# Acinetobacter baumannii alaA, Aspartate aminotransferase

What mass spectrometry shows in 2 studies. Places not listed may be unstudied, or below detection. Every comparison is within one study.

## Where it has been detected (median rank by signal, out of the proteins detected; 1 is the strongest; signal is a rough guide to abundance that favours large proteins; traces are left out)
- cultured cells  #760 of 1600 (2 studies, 740 to 790)

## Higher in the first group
- surA skp degP triple knockout vs wild type — whole-cell lysates of Acinetobacter baumannii AB5075 grown in LB — 1.6-fold (n=3)
- surA skp degP triple knockout vs wild type — membrane fractions of Acinetobacter baumannii AB5075 grown in LB — quantified only in triple knockout (n=3)